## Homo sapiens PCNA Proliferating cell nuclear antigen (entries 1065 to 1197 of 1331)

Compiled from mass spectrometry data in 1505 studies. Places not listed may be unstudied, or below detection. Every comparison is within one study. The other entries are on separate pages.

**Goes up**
- heat shock vs control — crude chromatin fraction of human HEK293 cells — 2.1x (n=3)
- MG132 vs DMSO in cysteine-free medium — human HEK293T cells — 1.6x (n=4)
- HCMV infection (72 h) vs mock, in wild-type cells — human HFF-1 foreskin fibroblasts — 2x (n=4)
- HCMV infection (72 h) vs mock, in ZAP knockout cells — human HFF-1 foreskin fibroblasts — 2x (n=4)
- iPSC 201B7 vs parental dermal fibroblasts — human induced pluripotent stem cells 201B7 vs human dermal fibroblasts HDF1388 in culture — 2.3x (n=3)
- JC polyomavirus infection (day 14) vs mock infection — small extracellular vesicles from the supernatant of human iPSC-derived astrocytes — 3.2x (n=4)
- JC polyomavirus infection (day 21) vs mock infection — small extracellular vesicles from the supernatant of human iPSC-derived astrocytes — 6.5x (n=4)
- JC polyomavirus infection (day 28) vs mock infection — small extracellular vesicles from the supernatant of human iPSC-derived astrocytes — 7.4x (n=4)
- TNFα and IL-1β stimulation (14 days) vs unstimulated — small extracellular vesicles from the supernatant of human iPSC-derived astrocytes — 1.9x (n=5)
- PUM2 siRNA vs non-targeting siRNA — human KGN granulosa tumor cells — 1.7x (n=3)
- hepatocellular carcinoma tumor vs adjacent non-tumor tissue — liver tissue from patients with hepatocellular carcinoma — 3.1x (n=124)
- hepatocellular carcinoma tumor vs matched adjacent non-tumor tissue — liver tissue of hepatocellular carcinoma patients — 3.3x (n=8)
- lymphocyte-rich hepatocellular carcinoma vs adjacent normal tissue — formalin-fixed paraffin-embedded liver tissue from patients with hepatocellular carcinoma — 3.4x (n=13)
- lung tumor vs normal tumor-adjacent tissue — lung tissue of non-small cell lung cancer patients — 1.9x (n=25)
- squamous cell carcinoma vs adenocarcinoma — early-stage non-small cell lung cancer tumours — 1.4x (n=32)
- large cell carcinoma vs adenocarcinoma — early-stage non-small cell lung cancer tumours — 1.4x (n=22)
- large cell neuroendocrine carcinoma vs adenocarcinoma — early-stage non-small cell lung cancer tumours — 1.8x (n=10)
- squamous cell carcinoma vs adenocarcinoma — primary non-small cell lung tumours from patients — 1.6x (n=24)
- classical Hodgkin lymphoma cells vs germinal centre B cells — laser-microdissected cells from FFPE lymph node tissue of a patient with composite lymphoma — 2.9x (n=4, technical repeats)
- classical Hodgkin lymphoma cells vs small lymphocytic lymphoma cells — laser-microdissected cells from FFPE lymph node tissue of a patient with composite lymphoma — 3.8x (n=4, technical repeats)
- MDA-MB-231 triple-negative breast cancer cells vs non-tumorigenic MCF-10A cells — human MDA-MB-231 breast cancer cells vs human MCF-10A breast epithelial cells — 2.3x (n=9)
- CAF-induced MDSC vs immature dendritic cells — monocyte-derived myeloid cells from healthy human blood donors — 2.3x (n=3)
- CREB knockdown vs control — human neuroblastoma cells — 1.8x (n=3)
- neutrophils from G-CSF-treated donors vs healthy donors — cytosol of neutrophils from human blood — 3.6x (n=3)
- acinar cell carcinoma vs normal — formalin-fixed paraffin-embedded pancreas tissue from people — 2.7x (n=9)
- pancreatoblastoma vs normal — formalin-fixed paraffin-embedded pancreas tissue from people — 3.4x (n=9)
- pancreatic ductal adenocarcinoma vs normal — formalin-fixed paraffin-embedded pancreas tissue from people — 2.1x (n=9)
- 5 uM brequinar (24 h) vs DMSO — human PaTu-8988T pancreatic cancer cells — 1.3x (n=3)
- signet ring carcinoma cells vs non-cancerous epithelial cells — laser-microdissected cells from formalin-fixed prostate tissue of a patient with signet ring cell carcinoma — 2.2x (n=3)
- 48 h after enzymatic dissociation vs undissociated monolayer — human induced pluripotent stem cell-derived retinal pigment epithelium monolayers — 3x (n=3)
- palbociclib alone (enlarged) vs palbociclib plus Torin1 for 6 days — human RPE1 cells arrested in G1 with palbociclib — 2.1x (n=3)
- enlarged cells vs contact-inhibited cells, both in palbociclib for 6 days — human RPE1 cells arrested in G1 with palbociclib — 1.9x (n=3)
- 7 days after wounding vs 1 day after wounding — full-thickness skin biopsies from leg wounds of healthy older adults — 1.8x (n=14)
- semantic dementia vs non-demented controls — laser-microdissected grey matter of temporal cortex from human post-mortem brain — 1.7x (n=22)
- H2O2 (5 min) vs untreated — chromatin fraction of human U2OS cells — 1.8x (n=4)
- H2O2 (20 min) vs untreated — chromatin fraction of human U2OS cells — 4.1x (n=4)
- H2O2 (60 min) vs untreated — chromatin fraction of human U2OS cells — 5.2x (n=4)

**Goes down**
- 6 Gy irradiation (48 h) vs untreated, in PBRM1 knockout cells — human 1BR3-hTERT immortalized fibroblasts — 1.5x (n=2)
- dexamethasone (1 µM, 48 h) vs untreated — human A549 lung adenocarcinoma cells — 2x (n=4)
- PRDX6 knockdown vs control siRNA — human A549 lung carcinoma cells — 1.9x (n=3)
- PRDX6 knockdown vs control siRNA, both with 4 Gy ionizing radiation — human A549 lung carcinoma cells — 2x (n=3)
- doxycycline-induced EWSR1-FLI1 knockdown vs untreated — human A673 Ewing sarcoma cells with doxycycline-inducible EWSR1-FLI1 shRNA — 1.7x (n=3)
- day 13 vs day 7 of culture, cells from healthy lungs — primary human alveolar type 2 epithelial cells cultured in decellularized human lung slices (newly synthesized proteins) — 3.5x (n=5)
- osteogenic induction for 14 days vs growth medium (day 0), mock control cells — human ASC/TERT1 adipose-derived mesenchymal stem cells carrying an empty vector — 1.6x (n=3)
- osteogenic induction for 14 days vs growth medium (day 0), control shRNA cells — human ASC/TERT1 adipose-derived mesenchymal stem cells carrying a control shRNA vector — 1.6x (n=3)
- hESC-macrophage engraftment vs no macrophages, day 14 — engineered cardiac microtissues from human embryonic stem cell-derived cardiomyocytes and fibroblasts — 1.5x (n=9)
- tazemetostat vs DMSO, wild-type HIV-1 infection — human CD4+ T cells infected in vitro with wild-type HIV-1 — 1.5x (n=6)
- day 70 vs day 0 of differentiation — human cerebral organoids derived from stem cells — 1.5x (n=4)
- day 120 vs day 0 of differentiation — human cerebral organoids derived from stem cells — 1.6x (n=4)
- doxycycline-induced EWSR1-ERG knockdown vs untreated — human CHLA-25 Ewing sarcoma cells with doxycycline-inducible EWSR1-ERG shRNA — 1.7x (n=3)
- differentiated cells vs stem cells — differentiated epithelial cells of human colon organoids grown in vitro vs stem cells of human colon organoids grown in vitro — 2.1x (n=3)
- IKKα knockout vs wild type — human colorectal cancer patient-derived organoid cells — 2.4x (n=3)
- 1% O2 vs 20% O2 for 7 days — primary human coronary artery endothelial cells cultured for 7 days — 1.5x (n=5)
- neurons vs neural progenitor cells — cortical neurons differentiated from human induced pluripotent stem cells vs neural progenitor cells differentiated from human induced pluripotent stem cells — 5.4x (n=6)
- cortical organoids (IDMA medium) vs undifferentiated iPSCs — 10-week cortical organoids differentiated from human induced pluripotent stem cells vs human induced pluripotent stem cells (UCLiOO017-A-1 line) — 6.6x (n=3)
- FBL knockdown vs scrambled control, 96 h — cultured human cells — 1.4x (n=3)
- STM METTL3 inhibitor vs DMSO — cultured human cells — 1.6x (n=4)
- conversion into adipocyte-like cells vs non-converted fibroblasts — normal human dermal fibroblasts cultured in vitro — 1.6x (n=6)
- 14 days of differentiation (PBS) vs undifferentiated — human neural stem cells differentiated in culture for 14 days vs human neural stem cells in culture — 1.9x (n=3)
- 30 days of differentiation vs undifferentiated stem cells — human neocortex-derived neuroepithelial stem cell cultures — 3.6x (n=3)
- 60 days of differentiation vs undifferentiated stem cells — human neocortex-derived neuroepithelial stem cell cultures — 5x (n=3)
- 90 days of differentiation vs undifferentiated stem cells — human neocortex-derived neuroepithelial stem cell cultures — 7x (n=3)
- 120 days of differentiation vs undifferentiated stem cells — human neocortex-derived neuroepithelial stem cell cultures — 5.4x (n=2)
- 3D bioreactor vs 2D plate culture, supermeres — conditioned medium of human DiFi colorectal cancer cells — 3.6x (n=3)
- embryoid body differentiation vs undifferentiated stem cells — embryoid bodies differentiated from human HS980 embryonic stem cells vs human HS980 embryonic stem cells — 1.4x (n=3)
- orthochromatic stage vs polychromatophilic stage — FACS-sorted erythroid cells from in vitro differentiation of human CD34+ hematopoietic stem and progenitor cells — 3.1x (n=4)
- doxycycline-induced EWSR1-FLI1 knockdown vs untreated — human EW-22 Ewing sarcoma cells with doxycycline-inducible EWSR1-FLI1 shRNA — 2.1x (n=3)
- doxycycline-induced EWSR1-ERG knockdown vs untreated — human EW-3 Ewing sarcoma cells with doxycycline-inducible EWSR1-ERG shRNA — 1.6x (n=3)
- HSV-1 RF (3 h) vs mock — nuclear fraction of primary human foreskin fibroblasts — 1.5x (n=3)
- NUP58 hypomorphic mutant clones vs empty vector control, both early passage — human HAP1 cells — 1.3x (n=3)
- gefitinib-resistant HCC827/GR vs parental HCC827 — human HCC827 lung adenocarcinoma cells — 4.4x (n=3)
- CSC-enriched spheroids in serum-free 3D culture vs adherent parental cells in serum-containing medium — human HCT116 colorectal cancer cells — 1.5x (n=3)
- MRPS31 knockout vs wild type — human HEK293 cells — 1.6x (n=4)
- Orf9b expression vs mock, in TOM70 knockdown cells — human HEK293 cells grown on glucose medium — 1.5x (n=4)
- COX6B1 knockout vs wild type — human HEK293 cells — 1.7x (n=3)
- ATP5F1B knockout vs wild type — human HEK293 cells — 1.7x (n=3)
- hypoxia (1% O2, 1 week) vs normoxia (21% O2) — human HEK293 wild-type cells — 1.5x (n=3)
- 5 µM tebufenpyrad vs DMSO control, 24 h — differentiated human HepaRG liver cells — 1.9x (n=3)
- 10 µM tebufenpyrad vs DMSO control, 24 h — differentiated human HepaRG liver cells — 2x (n=3)
- 10 µM tebufenpyrad vs DMSO, 24 h — differentiated human HepaRG liver cells — 1.7x (n=3)
- day 12 of hepatogenic differentiation vs day 0 undifferentiated — human induced pluripotent stem cells undergoing hepatogenic differentiation — 6.2x (n=4)
- day 12 of HC3X differentiation vs day 0 undifferentiated — human induced pluripotent stem cells undergoing hepatogenic differentiation — 9.5x (n=4)
- day 20 of HC3X differentiation vs day 0 undifferentiated — human induced pluripotent stem cells undergoing hepatogenic differentiation — 21x (n=4)
- testosterone, follistatin and myokine cocktail combined vs untreated — human embryonic stem cell-derived skeletal muscle myotubes (GENEA016 line) differentiated in culture — 1.5x (n=3)
- ATRA (10 µM, 72 h) vs no ATRA, wild type — human HL-60 cells — 2.5x (n=2)
- narciclasine (24 h) vs DMSO — human HMC3 microglial cells — 1.6x (n=3)
- CD44 siRNA knockdown vs control — human Hs578T breast cancer cells — 1.4x (n=3)
- ionizing radiation-induced senescence vs proliferating cells — human hTERT RPE-1 retinal pigment epithelial cells — 6.5x (n=4)
- day 7 vs day 0 of differentiation — human imBMEP-A immortalized bone marrow erythroid progenitor cells — 63x (n=8)
- replicative senescent vs proliferative — NP-40-insoluble fraction of human IMR90 lung fibroblasts — 1.6x (n=4)
- replicative senescent vs proliferative, both ATP-supplemented — NP-40-insoluble fraction of human IMR90 lung fibroblasts — 1.5x (n=4)
- replicative senescent vs proliferative — NP-40-soluble fraction of human IMR90 lung fibroblasts — 1.6x (n=4)
- Inflachromene (5 days) vs untreated — proliferative early-passage human IMR90 lung fibroblasts — 2.1x (n=3)
- serum starvation (0.01% FBS, 1 day) vs complete medium — proliferative early-passage human IMR90 lung fibroblasts — 2.1x (n=3)
- induced hepatocytes vs iPSCs, both control — induced hepatocytes differentiated from human iPSCs in culture vs human induced pluripotent stem cells — 7.3x (n=5)
- Ngn2-induced neurons (18 days) vs hiPSCs — human hiPSC-derived Ngn2-induced neurons vs human hiPSCs — 6.4x (n=2)
- day 6 vs day 0 of neuronal differentiation — H9 human embryonic stem cells differentiating into induced neurons by NGN2 induction — 1.5x (n=2)
- day 8 vs day 0 of neuronal differentiation — H9 human embryonic stem cells differentiating into induced neurons by NGN2 induction — 1.7x (n=2)
- day 10 vs day 0 of neuronal differentiation — H9 human embryonic stem cells differentiating into induced neurons by NGN2 induction — 1.9x (n=2)
- day 12 vs day 0 of neuronal differentiation — H9 human embryonic stem cells differentiating into induced neurons by NGN2 induction — 2.3x (n=2)
- 9 days of differentiation vs undifferentiated iPSCs — human iPSC-derived NGN2-induced glial-free excitatory neurons (igNeurons) differentiated from iPSCs — 25x (n=3)
- day 15 vs day 9 of differentiation — human iPSC-derived NGN2-induced glial-free excitatory neurons (igNeurons) differentiated from iPSCs — 1.6x (n=3)
- day 40 neurons vs undifferentiated iPSCs — human iPSC-derived NGN2-induced glial-free excitatory neurons (igNeurons) differentiated from iPSCs — 23x (n=3)
- FAM134C-GFP expression vs wild type — human H9 embryonic stem cell-derived induced neurons at day 12 of differentiation — 1.3x (n=3)
- day 7 of neuronal induction vs undifferentiated iPSCs — human iPSC-derived cells carrying doxycycline-inducible NGN2, cultured feeder-free — 15x (n=3)
- day 14 of neuronal induction vs undifferentiated iPSCs — human iPSC-derived cells carrying doxycycline-inducible NGN2, cultured feeder-free — 4x (n=3)
- day 60 vs day 5 of maturation, wild type — human iPSC-derived cardiomyocytes — 3.3x (n=3)
- day 60 vs day 5 of maturation, cTnC D65A mutant — human iPSC-derived cardiomyocytes — 5.7x (n=3)
- iPSC-derived endothelial cells (day 21) vs undifferentiated iPSCs — human iPSC-derived endothelial cells vs human induced pluripotent stem cells — 4.8x (n=3)
- day 17 of differentiation vs day 0 — human induced pluripotent stem cells differentiated into keratinocytes in culture — 2x (n=5)
- day 7 of neuronal differentiation vs undifferentiated iPSCs — human KOLF2.1J iPSCs differentiated into neurons in culture — 9x (n=5)
- day 10 of neuronal differentiation vs undifferentiated iPSCs — human KOLF2.1J iPSCs differentiated into neurons in culture — 5.3x (n=5)
- day 14 of neuronal differentiation vs undifferentiated iPSCs — human KOLF2.1J iPSCs differentiated into neurons in culture — 6x (n=5)
- day 21 of neuronal differentiation vs undifferentiated iPSCs — human KOLF2.1J iPSCs differentiated into neurons in culture — 4.7x (n=5)
- day 28 of neuronal differentiation vs undifferentiated iPSCs — human KOLF2.1J iPSCs differentiated into neurons in culture — 4.4x (n=5)
- day 5 vs day 0 of doxycycline-induced NGN3 differentiation — human NGN3-inducible iPSC-derived neurons (NGN3m line) differentiated in culture — 3.6x (n=3)
- day 5 vs day 3 of doxycycline-induced NGN3 differentiation — human NGN3-inducible iPSC-derived neurons (NGN3m line) differentiated in culture — 3.3x (n=3)
- day 4 of differentiation vs day 0 iPSCs — human Ff-I01 iPSCs differentiated into hepatocyte-like cells in 2D culture — 2x (n=2)
- day 7 of differentiation vs day 0 iPSCs — human Ff-I01 iPSCs differentiated into hepatocyte-like cells in 2D culture — 2.5x (n=3)
- day 9 of differentiation vs day 0 iPSCs — human Ff-I01 iPSCs differentiated into hepatocyte-like cells in 2D culture — 2.4x (n=3)
- day 11 of differentiation vs day 0 iPSCs — human Ff-I01 iPSCs differentiated into hepatocyte-like cells in 2D culture — 4.1x (n=3); this study has 3 more such comparisons
- apical-out suspension culture vs Matrigel culture, both in differentiation medium for 6 days — human jejunal enteroids derived from adult stem cells — 4.4x (n=4)
- PMA vs untreated, in SNORD127-inactivated cells — human K562 cells with SNORD127 gene inactivated — 2x (n=3)
- PMA vs untreated, in SNORD98-inactivated cells — human K562 cells with SNORD98 gene inactivated — 1.8x (n=4)
- PMA vs untreated, in SNORD91A-inactivated cells — human K562 cells with SNORD91A gene inactivated — 1.9x (n=4)
- 50 µM forskolin (24 h) vs ethanol solvent control — human KGN granulosa tumor cells — 1.6x (n=3)
- 100 nM CG-428 (2 h) vs DMSO — human KM-12 colorectal cancer cells — 1.7x (n=3)
- differentiation day 2 (48 h) vs proliferating myoblasts (day -1) — immortalized human KM155C25 skeletal muscle satellite cells — 1.5x (n=3)
- differentiation day 3 (72 h) vs proliferating myoblasts (day -1) — immortalized human KM155C25 skeletal muscle satellite cells — 2x (n=3)
- differentiation day 4 (96 h) vs proliferating myoblasts (day -1) — immortalized human KM155C25 skeletal muscle satellite cells — 2.6x (n=3)
- 10 nM R1881 vs ethanol vehicle — human LNCaP cells grown in charcoal-stripped serum medium — 3x (n=3)
- compound T (48 h) vs DMSO — human LNCaP cells — 2.9x (n=3)
- day 15 of differentiation vs day 0, wild type — human LUHMES cells differentiated towards neurons in culture — 5.6x (n=3)